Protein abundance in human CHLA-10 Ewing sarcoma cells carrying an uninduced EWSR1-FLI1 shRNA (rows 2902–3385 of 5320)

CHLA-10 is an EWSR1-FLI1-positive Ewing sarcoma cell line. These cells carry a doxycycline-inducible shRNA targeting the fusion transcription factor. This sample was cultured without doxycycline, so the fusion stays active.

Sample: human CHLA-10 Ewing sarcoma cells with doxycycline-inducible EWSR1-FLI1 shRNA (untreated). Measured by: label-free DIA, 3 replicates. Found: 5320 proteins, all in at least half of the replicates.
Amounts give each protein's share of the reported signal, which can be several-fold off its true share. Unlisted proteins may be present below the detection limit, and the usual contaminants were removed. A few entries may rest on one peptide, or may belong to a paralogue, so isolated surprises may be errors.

| rank | symbol | abundance (ppm) |
| --- | --- | --- |
| 2902 | ERCC6L | 24 |
| 2903 | IRF6 | 24 |
| 2904 | ERLIN1 | 24 |
| 2905 | CLASP2 | 24 |
| 2906 | ATP6AP2 | 24 |
| 2907 | KIF21A | 24 |
| 2908 | KIF22 | 24 |
| 2909 | SH3D19 | 24 |
| 2910 | PDCL3 | 24 |
| 2911 | ARMC1 | 24 |
| 2912 | S100A8 | 24 |
| 2913 | UBR7 | 24 |
| 2914 | LLGL1 | 24 |
| 2915 | CSNK2A1 | 24 |
| 2916 | TMEM97 | 24 |
| 2917 | CMAS | 24 |
| 2918 | PSMG3 | 24 |
| 2919 | MRPS28 | 24 |
| 2920 | LRWD1 | 24 |
| 2921 | SAR1B | 24 |
| 2922 | PIP4P2 | 24 |
| 2923 | UNC119B | 24 |
| 2924 | BUD23 | 24 |
| 2925 | RPRD1A | 24 |
| 2926 | HEXB | 24 |
| 2927 | INTS13 | 24 |
| 2928 | ATG16L1 | 24 |
| 2929 | SLC25A12 | 24 |
| 2930 | MAPKAPK2 | 24 |
| 2931 | XRCC4 | 24 |
| 2932 | IDH3G | 24 |
| 2933 | CDK16 | 24 |
| 2934 | TAB1 | 24 |
| 2935 | BRD3 | 24 |
| 2936 | CTSL | 24 |
| 2937 | GUK1 | 23 |
| 2938 | LONP2 | 23 |
| 2939 | GATAD2A | 23 |
| 2940 | DDX56 | 23 |
| 2941 | ENY2 | 23 |
| 2942 | TMT1B | 23 |
| 2943 | ADO | 23 |
| 2944 | NEGR1 | 23 |
| 2945 | HMGA1 | 23 |
| 2946 | TFB2M | 23 |
| 2947 | SLC38A2 | 23 |
| 2948 | PON2 | 23 |
| 2949 | RAB8A | 23 |
| 2950 | PBXIP1 | 23 |
| 2951 | OLFML3 | 23 |
| 2952 | ACSL4 | 23 |
| 2953 | ACE | 23 |
| 2954 | PHKA2 | 23 |
| 2955 | GDPD5 | 23 |
| 2956 | PIGT | 23 |
| 2957 | TUT4 | 23 |
| 2958 | PNPLA6 | 23 |
| 2959 | SSU72 | 23 |
| 2960 | MCU | 23 |
| 2961 | SRPRA | 23 |
| 2962 | CNBP | 23 |
| 2963 | TACO1 | 23 |
| 2964 | NECAP1 | 23 |
| 2965 | ZNHIT6 | 23 |
| 2966 | SYNJ2 | 23 |
| 2967 | CDS2 | 23 |
| 2968 | IER3IP1 | 23 |
| 2969 | FAM20B | 23 |
| 2970 | MIPEP | 23 |
| 2971 | ATP2A3 | 23 |
| 2972 | CC2D1B | 23 |
| 2973 | RAB9A | 23 |
| 2974 | NDUFAF4 | 23 |
| 2975 | RAP2B | 23 |
| 2976 | UQCR10 | 23 |
| 2977 | ANAPC4 | 23 |
| 2978 | GNG2 | 23 |
| 2979 | GLYR1 | 23 |
| 2980 | ASPH | 23 |
| 2981 | CROCC | 23 |
| 2982 | CHMP2A | 23 |
| 2983 | DDX43 | 23 |
| 2984 | POLB | 23 |
| 2985 | LZTFL1 | 23 |
| 2986 | VPS45 | 23 |
| 2987 | ATAD1 | 23 |
| 2988 | NDUFS5 | 23 |
| 2989 | HMGCL | 23 |
| 2990 | STXBP2 | 23 |
| 2991 | SLC41A3 | 23 |
| 2992 | POLE | 23 |
| 2993 | SEC11A | 23 |
| 2994 | RIPK1 | 23 |
| 2995 | RFC3 | 22 |
| 2996 | SENP3 | 22 |
| 2997 | PDXDC1 | 22 |
| 2998 | POLR2G | 22 |
| 2999 | MAB21L4 | 22 |
| 3000 | RHOB | 22 |
| 3001 | HDHD2 | 22 |
| 3002 | CEPT1 | 22 |
| 3003 | DNAH5 | 22 |
| 3004 | ZBTB11 | 22 |
| 3005 | PELO | 22 |
| 3006 | MMAB | 22 |
| 3007 | TSHZ3 | 22 |
| 3008 | NACC1 | 22 |
| 3009 | ATG9A | 22 |
| 3010 | KIF14 | 22 |
| 3011 | ZEB2 | 22 |
| 3012 | CFAP20 | 22 |
| 3013 | GALNT7 | 22 |
| 3014 | GLMN | 22 |
| 3015 | GJA1 | 22 |
| 3016 | SPTBN5 | 22 |
| 3017 | TRAPPC4 | 22 |
| 3018 | AGPAT5 | 22 |
| 3019 | SZT2 | 22 |
| 3020 | MTPAP | 22 |
| 3021 | ILK | 22 |
| 3022 | MON2 | 22 |
| 3023 | RAP1B | 22 |
| 3024 | RMDN3 | 22 |
| 3025 | MRPS10 | 22 |
| 3026 | MRPS17 | 22 |
| 3027 | PSMG1 | 22 |
| 3028 | ALG2 | 22 |
| 3029 | NT5C3A | 22 |
| 3030 | GCFC2 | 22 |
| 3031 | PEX19 | 22 |
| 3032 | SIGMAR1 | 22 |
| 3033 | SPCS1 | 22 |
| 3034 | RIC1 | 22 |
| 3035 | NUP188 | 22 |
| 3036 | LARS2 | 22 |
| 3037 | EXOC5 | 22 |
| 3038 | SERPINA5 | 22 |
| 3039 | DHFR | 21 |
| 3040 | CEP350 | 21 |
| 3041 | SLC7A11 | 21 |
| 3042 | PDXP | 21 |
| 3043 | BABAM1 | 21 |
| 3044 | PSMC3IP | 21 |
| 3045 | MACROD1 | 21 |
| 3046 | NDRG2 | 21 |
| 3047 | KMT2C | 21 |
| 3048 | ABLIM1 | 21 |
| 3049 | LMO7 | 21 |
| 3050 | ERI1 | 21 |
| 3051 | AARSD1 | 21 |
| 3052 | HSPA13 | 21 |
| 3053 | RLIG1 | 21 |
| 3054 | ASF1B | 21 |
| 3055 | HEATR3 | 21 |
| 3056 | FYTTD1 | 21 |
| 3057 | TMEM160 | 21 |
| 3058 | SUN1 | 21 |
| 3059 | CCDC97 | 21 |
| 3060 | CD63 | 21 |
| 3061 | POLE3 | 21 |
| 3062 | PIK3C2A | 21 |
| 3063 | UTP6 | 21 |
| 3064 | IFT88 | 21 |
| 3065 | NT5DC1 | 21 |
| 3066 | POLR1F | 21 |
| 3067 | CMSS1 | 21 |
| 3068 | SERPINE1 | 21 |
| 3069 | MESD | 21 |
| 3070 | QSOX1 | 21 |
| 3071 | CAT | 21 |
| 3072 | UPF3B | 21 |
| 3073 | PPP1R9B | 21 |
| 3074 | VPS16 | 21 |
| 3075 | NFIC | 21 |
| 3076 | CARHSP1 | 21 |
| 3077 | GON4L | 21 |
| 3078 | RBM33 | 21 |
| 3079 | RIOK1 | 21 |
| 3080 | MRRF | 21 |
| 3081 | PRKAA1 | 21 |
| 3082 | TOE1 | 21 |
| 3083 | VIL1 | 21 |
| 3084 | COPS7A | 21 |
| 3085 | PRPSAP1 | 21 |
| 3086 | TMEM126A | 21 |
| 3087 | ANO6 | 21 |
| 3088 | GRK2 | 21 |
| 3089 | XPNPEP3 | 21 |
| 3090 | SERINC1 | 21 |
| 3091 | PHAX | 21 |
| 3092 | RBM5 | 21 |
| 3093 | CCDC86 | 21 |
| 3094 | CCDC22 | 21 |
| 3095 | CC2D1A | 20 |
| 3096 | PRPF38B | 20 |
| 3097 | CRBN | 20 |
| 3098 | CHD8 | 20 |
| 3099 | SMNDC1 | 20 |
| 3100 | ZCCHC3 | 20 |
| 3101 | EPM2AIP1 | 20 |
| 3102 | SEPTIN3 | 20 |
| 3103 | MANF | 20 |
| 3104 | SH3KBP1 | 20 |
| 3105 | SBF1 | 20 |
| 3106 | NRM | 20 |
| 3107 | CLNS1A | 20 |
| 3108 | LTN1 | 20 |
| 3109 | VPS18 | 20 |
| 3110 | CHAF1B | 20 |
| 3111 | CAMK2D | 20 |
| 3112 | MICAL1 | 20 |
| 3113 | AS3MT | 20 |
| 3114 | NUBP2 | 20 |
| 3115 | ERBIN | 20 |
| 3116 | SOAT1 | 20 |
| 3117 | ZNF444 | 20 |
| 3118 | DEGS1 | 20 |
| 3119 | HMBS | 20 |
| 3120 | PPP4R3A | 20 |
| 3121 | MYOF | 20 |
| 3122 | NUP210 | 20 |
| 3123 | SREK1 | 20 |
| 3124 | EEFSEC | 20 |
| 3125 | FAM120A | 20 |
| 3126 | CIAO1 | 20 |
| 3127 | RAB43 | 20 |
| 3128 | WDR11 | 20 |
| 3129 | ASMTL | 20 |
| 3130 | EXOC8 | 20 |
| 3131 | FAM162A | 20 |
| 3132 | PMM2 | 20 |
| 3133 | DERA | 20 |
| 3134 | RBM19 | 20 |
| 3135 | MYADM | 20 |
| 3136 | BPNT2 | 20 |
| 3137 | TOM1L2 | 20 |
| 3138 | ATP4A | 20 |
| 3139 | CNOT10 | 20 |
| 3140 | JPT1 | 20 |
| 3141 | SETD3 | 20 |
| 3142 | MT-ATP6 | 20 |
| 3143 | MSI2 | 20 |
| 3144 | PCIF1 | 20 |
| 3145 | RSRC2 | 20 |
| 3146 | EXOC3 | 20 |
| 3147 | ATP2C1 | 20 |
| 3148 | SPRYD4 | 20 |
| 3149 | URI1 | 20 |
| 3150 | UPF2 | 20 |
| 3151 | PRKACB | 20 |
| 3152 | GGPS1 | 19 |
| 3153 | PHF5A | 19 |
| 3154 | WRNIP1 | 19 |
| 3155 | PPP2CB | 19 |
| 3156 | MLH1 | 19 |
| 3157 | NSD3 | 19 |
| 3158 | COX5A | 19 |
| 3159 | ACAD8 | 19 |
| 3160 | NEDD1 | 19 |
| 3161 | SP1 | 19 |
| 3162 | HTRA2 | 19 |
| 3163 | CWC22 | 19 |
| 3164 | NDUFB3 | 19 |
| 3165 | PAK1 | 19 |
| 3166 | BCKDHB | 19 |
| 3167 | CASP8 | 19 |
| 3168 | CDCA7L | 19 |
| 3169 | BCL2L12 | 19 |
| 3170 | GTF2E1 | 19 |
| 3171 | NUFIP2 | 19 |
| 3172 | PIH1D1 | 19 |
| 3173 | HSPA12A | 19 |
| 3174 | MRPL28 | 19 |
| 3175 | PUM2 | 19 |
| 3176 | UAP1L1 | 19 |
| 3177 | FOXRED1 | 19 |
| 3178 | QPRT | 19 |
| 3179 | EXOSC5 | 19 |
| 3180 | ORC4 | 19 |
| 3181 | WDFY1 | 19 |
| 3182 | BRD2 | 19 |
| 3183 | ABHD16A | 19 |
| 3184 | CSTF2T | 19 |
| 3185 | SEPTIN8 | 19 |
| 3186 | MFAP1 | 19 |
| 3187 | CTSA | 19 |
| 3188 | UBE2C | 19 |
| 3189 | TMEM106B | 19 |
| 3190 | MED1 | 19 |
| 3191 | MRPL48 | 19 |
| 3192 | LCMT1 | 19 |
| 3193 | CZIB | 19 |
| 3194 | BRI3BP | 19 |
| 3195 | CD276 | 19 |
| 3196 | FNTB | 19 |
| 3197 | DDX28 | 19 |
| 3198 | ATPAF1 | 19 |
| 3199 | DPP7 | 19 |
| 3200 | DNAH9 | 19 |
| 3201 | ARL6IP5 | 19 |
| 3202 | GTSE1 | 19 |
| 3203 | CSRP3 | 19 |
| 3204 | WIPI2 | 19 |
| 3205 | CDC34 | 19 |
| 3206 | SAP30BP | 19 |
| 3207 | NUF2 | 19 |
| 3208 | CD59 | 19 |
| 3209 | EXOSC1 | 19 |
| 3210 | ECI1 | 19 |
| 3211 | ESF1 | 19 |
| 3212 | PPFIBP1 | 19 |
| 3213 | LYPLAL1 | 19 |
| 3214 | TTC1 | 18 |
| 3215 | ATL1 | 18 |
| 3216 | TBK1 | 18 |
| 3217 | NEK10 | 18 |
| 3218 | PPP2R5C | 18 |
| 3219 | MED4 | 18 |
| 3220 | ATL2 | 18 |
| 3221 | RFX1 | 18 |
| 3222 | NAPG | 18 |
| 3223 | NIBAN1 | 18 |
| 3224 | TOMM34 | 18 |
| 3225 | USP19 | 18 |
| 3226 | TFCP2 | 18 |
| 3227 | TRAF6 | 18 |
| 3228 | ACAD11 | 18 |
| 3229 | PEG10 | 18 |
| 3230 | SDAD1 | 18 |
| 3231 | COIL | 18 |
| 3232 | THY1 | 18 |
| 3233 | RPL37 | 18 |
| 3234 | UBE2S | 18 |
| 3235 | P4HA1 | 18 |
| 3236 | IQGAP2 | 18 |
| 3237 | CTNNA2 | 18 |
| 3238 | HSDL1 | 18 |
| 3239 | DICER1 | 18 |
| 3240 | HPF1 | 18 |
| 3241 | PDYN | 18 |
| 3242 | PSEN1 | 18 |
| 3243 | UBL5 | 18 |
| 3244 | MSI1 | 18 |
| 3245 | SYT1 | 18 |
| 3246 | BLM | 18 |
| 3247 | MAP2K4 | 18 |
| 3248 | TMX4 | 18 |
| 3249 | IVNS1ABP | 18 |
| 3250 | RPS6KA3 | 18 |
| 3251 | PUDP | 18 |
| 3252 | TRMT2B | 18 |
| 3253 | PFDN2 | 18 |
| 3254 | STRN3 | 18 |
| 3255 | HAS1 | 18 |
| 3256 | MPRIP | 18 |
| 3257 | CEP290 | 18 |
| 3258 | STX8 | 18 |
| 3259 | GSDMA | 18 |
| 3260 | MRPS6 | 18 |
| 3261 | EBP | 18 |
| 3262 | SPATS2 | 18 |
| 3263 | GSTT1 | 18 |
| 3264 | NDC1 | 18 |
| 3265 | KYNU | 18 |
| 3266 | PIR | 18 |
| 3267 | SBNO1 | 18 |
| 3268 | CLEC3B | 18 |
| 3269 | FASTKD2 | 18 |
| 3270 | HELLS | 18 |
| 3271 | RNF2 | 18 |
| 3272 | MT-ND3 | 18 |
| 3273 | STMN2 | 18 |
| 3274 | NCBP3 | 18 |
| 3275 | SRP9 | 18 |
| 3276 | ADD1 | 18 |
| 3277 | GCLC | 18 |
| 3278 | SCRN3 | 18 |
| 3279 | EML1 | 17 |
| 3280 | TOMM7 | 17 |
| 3281 | KRT7 | 17 |
| 3282 | HEXA | 17 |
| 3283 | TXNDC17 | 17 |
| 3284 | GTF3C2 | 17 |
| 3285 | HINT2 | 17 |
| 3286 | IWS1 | 17 |
| 3287 | UBA5 | 17 |
| 3288 | GOLT1B | 17 |
| 3289 | PDPR | 17 |
| 3290 | MRPS15 | 17 |
| 3291 | ACOX1 | 17 |
| 3292 | SOD2 | 17 |
| 3293 | CDKAL1 | 17 |
| 3294 | GPX4 | 17 |
| 3295 | DCUN1D1 | 17 |
| 3296 | CHPF | 17 |
| 3297 | ICAM1 | 17 |
| 3298 | TMT1A | 17 |
| 3299 | NUCB2 | 17 |
| 3300 | QNG1 | 17 |
| 3301 | ASPSCR1 | 17 |
| 3302 | CTTNBP2NL | 17 |
| 3303 | COG4 | 17 |
| 3304 | SUMO1 | 17 |
| 3305 | KNTC1 | 17 |
| 3306 | MBOAT2 | 17 |
| 3307 | DLG3 | 17 |
| 3308 | VAMP2 | 17 |
| 3309 | RAPGEF6 | 17 |
| 3310 | NDUFAB1 | 17 |
| 3311 | DHX57 | 17 |
| 3312 | SCAMP2 | 17 |
| 3313 | PEX5 | 17 |
| 3314 | MRPL43 | 17 |
| 3315 | MAP2K1 | 17 |
| 3316 | CFH | 17 |
| 3317 | TXLNG | 17 |
| 3318 | PAXBP1 | 17 |
| 3319 | DRG2 | 17 |
| 3320 | BTK | 17 |
| 3321 | DCTN5 | 17 |
| 3322 | VAMP7 | 17 |
| 3323 | NFYA | 17 |
| 3324 | MEX3A | 17 |
| 3325 | ATP5ME | 17 |
| 3326 | GNPNAT1 | 17 |
| 3327 | MRPL40 | 17 |
| 3328 | SCPEP1 | 17 |
| 3329 | GTPBP3 | 17 |
| 3330 | THEM6 | 17 |
| 3331 | ZPR1 | 17 |
| 3332 | TRNT1 | 17 |
| 3333 | EPHB4 | 17 |
| 3334 | UCHL3 | 17 |
| 3335 | NOP53 | 17 |
| 3336 | TRIM5 | 17 |
| 3337 | CPOX | 17 |
| 3338 | HDDC2 | 17 |
| 3339 | ACAP2 | 17 |
| 3340 | PDCD10 | 17 |
| 3341 | PIP4P1 | 17 |
| 3342 | NDUFA5 | 17 |
| 3343 | ANKS1A | 17 |
| 3344 | DIS3L2 | 17 |
| 3345 | ANKRD44 | 16 |
| 3346 | CEP97 | 16 |
| 3347 | SHTN1 | 16 |
| 3348 | PRMT8 | 16 |
| 3349 | OXA1L | 16 |
| 3350 | CASP6 | 16 |
| 3351 | COG5 | 16 |
| 3352 | PEF1 | 16 |
| 3353 | WLS | 16 |
| 3354 | SRP19 | 16 |
| 3355 | NLRX1 | 16 |
| 3356 | L3MBTL3 | 16 |
| 3357 | H3-4 | 16 |
| 3358 | NAIP | 16 |
| 3359 | RANBP6 | 16 |
| 3360 | MRC2 | 16 |
| 3361 | PPAN | 16 |
| 3362 | UBN1 | 16 |
| 3363 | HDAC6 | 16 |
| 3364 | CEP250 | 16 |
| 3365 | ELOA | 16 |
| 3366 | SQLE | 16 |
| 3367 | CISD2 | 16 |
| 3368 | TSC22D4 | 16 |
| 3369 | DAXX | 16 |
| 3370 | AGRN | 16 |
| 3371 | AKAP17A | 16 |
| 3372 | CNPY4 | 16 |
| 3373 | ANKRD17 | 16 |
| 3374 | KIDINS220 | 16 |
| 3375 | DENND2A | 16 |
| 3376 | DNASE2 | 16 |
| 3377 | CDK13 | 16 |
| 3378 | NDUFB7 | 16 |
| 3379 | CCNK | 16 |
| 3380 | UFSP2 | 16 |
| 3381 | LMAN2L | 16 |
| 3382 | GSDME | 16 |
| 3383 | FRG1 | 16 |
| 3384 | ABI1 | 16 |
| 3385 | MTMR9 | 16 |